**Tetraspanin-10 (TSPAN10), Homo sapiens**

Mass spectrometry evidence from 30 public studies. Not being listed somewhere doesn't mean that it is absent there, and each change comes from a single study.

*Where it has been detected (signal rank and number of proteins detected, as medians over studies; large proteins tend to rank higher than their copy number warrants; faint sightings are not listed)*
- retinal pigment epithelium — rank 1000 of 7100 (1 study)
- MNT-1 cells — rank 950 of 5800 (2 studies, 510 to 1400)
- iPSC-derived retinal pigment epithelium — rank 1400 of 7600 (1 study)
- 451Lu cells — rank 1400 of 4000 (1 study)
- 92-1 cells — rank 1300 of 2900 (1 study)
- bone marrow stromal stem cells — rank 1700 of 3700 (1 study)
- iris — rank 1800 of 2800 (1 study)
- UPMD2 cells — rank 2000 of 3200 (1 study)
- Ishikawa cells — rank 3100 of 6800 (1 study)
- ARPE-19 cells — rank 3700 of 8300 (1 study)
- Huh7 cells — rank 4600 of 11000 (1 study)
- IMR-90 cells — rank 3900 of 7500 (1 study)
- melanoma — rank 4500 of 7300 (1 study)
- 1BR3-hTERT cells — rank 5000 of 7400 (1 study)
- MDA-MB-468 cells — rank 6300 of 11000 (1 study)
- SK-MEL-28 cells — rank 6700 of 11000 (1 study)

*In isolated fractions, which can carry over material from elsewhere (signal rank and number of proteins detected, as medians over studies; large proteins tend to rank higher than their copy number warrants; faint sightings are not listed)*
- ARPE-19 cells, late endosomes — rank 59 of 2400 (1 study)
- ARPE-19 cells, early endosomes — rank 280 of 2600 (1 study)
- IGR37 cells, insoluble secretome fraction — rank 120 of 420 (1 study)
- ARPE-19 cells, extracellular vesicles — rank 270 of 1700 (1 study)
- metastatic melanoma tissue, extracellular vesicles — rank 740 of 6000 (1 study)
- retinal pigment epithelium, mitochondria-enriched fraction — rank 830 of 4100 (1 study)
- HEK293T cells, lysosomes — rank 740 of 2600 (1 study)

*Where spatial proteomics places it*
- endoplasmic reticulum (UniProt gives cell membrane) — MRC-5 cells
- Golgi apparatus, including endosome and lysosome (UniProt gives cell membrane) — U251 cells
- lysosome (UniProt gives cell membrane) — HEK293 cells

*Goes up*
- 6 Gy irradiation (48 h) vs untreated, in PBRM1 knockout cells — human 1BR3-hTERT immortalized fibroblasts — 1.7× (n=2)
- Torin plus ATR inhibitor vs Torin alone — cultured human cells (FamB set) — 3× (n=4)
- gefitinib-resistant HCC827/GR vs parental HCC827 — human HCC827 lung adenocarcinoma cells — quantified only in GR resistant (n=3)
- RSL3 vs vehicle (DMSO) — human HT-1080 fibrosarcoma cells — 1.5× (n=3)
- replicative senescent vs proliferative — NP-40-soluble fraction of human IMR90 lung fibroblasts — 2× (n=4)
- replicative senescent vs proliferative, both ATP-supplemented — NP-40-soluble fraction of human IMR90 lung fibroblasts — 2.2× (n=4)
- replicative senescent vs proliferative — total lysate of human IMR90 lung fibroblasts — 1.9× (n=4)
- replicative senescent vs proliferative cells — human IMR90 lung fibroblasts — 1.5× (n=4)
- replicative senescence vs proliferative cells — human IMR90 lung fibroblasts — 2.4× (n=4)
- replicative senescence vs proliferative — human IMR90 lung fibroblasts — 2.2× (n=4)
- replicative senescence vs proliferative, both treated with 8 uM Bortezomib for 4 h — human IMR90 lung fibroblasts — 2.2× (n=4)
- doxycycline-induced CDS2 knockout vs DMSO vehicle — human OMM2.5 uveal melanoma cells expressing Cas9 with a doxycycline-inducible CDS2 sgRNA — 1.4× (n=3)

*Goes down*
- LPS (24 h) vs untreated — differentiated polarized monolayers of human ARPE-19 cells — 2.4× (n=3)
- iPSC 201B7 vs parental dermal fibroblasts — human induced pluripotent stem cells 201B7 vs human dermal fibroblasts HDF1388 in culture — quantified only in Fibroblasts (n=3)
- day 21 of differentiation vs day 0 iPSCs — human Ff-I01 iPSCs differentiated into hepatocyte-like cells in 2D culture — 2× (n=3)
- chronic BRAF-inhibitor resistant vs parental, both DMSO-treated — human K029A melanoma cells — 19× (n=3)
- 12 h after enzymatic dissociation vs undissociated monolayer — human induced pluripotent stem cell-derived retinal pigment epithelium monolayers — 1.5× (n=3)
- 48 h after enzymatic dissociation vs undissociated monolayer — human induced pluripotent stem cell-derived retinal pigment epithelium monolayers — 1.9× (n=3)

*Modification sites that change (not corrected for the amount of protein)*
- S341 phosphorylation (Q9H1Z9): 10% serum (10 min) vs untreated — human ML-1 cells — 6.9× higher (n=4)
- S7 phosphorylation (Q9H1Z9): 10% serum (10 min) vs untreated — human cardiac myocytes (HCM) in culture — 1.8× higher (n=4)